**Phosphonoacetic acid**

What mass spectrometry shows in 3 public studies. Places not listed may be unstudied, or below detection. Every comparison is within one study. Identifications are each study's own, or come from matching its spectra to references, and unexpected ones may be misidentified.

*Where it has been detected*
• pancreas (Homo sapiens): 1 study
• HEK293T cells (Homo sapiens): 1 study
• cecal contents (Mus musculus with Citrobacter portucalensis): 1 study

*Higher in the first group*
• conventional microbiota vs germ-free — cecal contents of adult male Swiss Webster mice — 1.5-fold (n=3)